OSBPL10 (Oxysterol-binding protein), Sus scrofa

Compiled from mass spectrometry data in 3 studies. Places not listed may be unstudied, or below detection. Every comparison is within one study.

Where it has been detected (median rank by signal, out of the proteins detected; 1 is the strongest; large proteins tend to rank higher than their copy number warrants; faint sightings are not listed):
• oocytes [no. 980 of 1700 (1 study)]
• proximal colon [no. 1600 of 3500 (1 study)]
• pancreatic ductal organoids [no. 2900 of 8300 (1 study)]
• distal colon [no. 2000 of 3200 (1 study)]
• cecum [no. 2100 of 3500 (1 study)]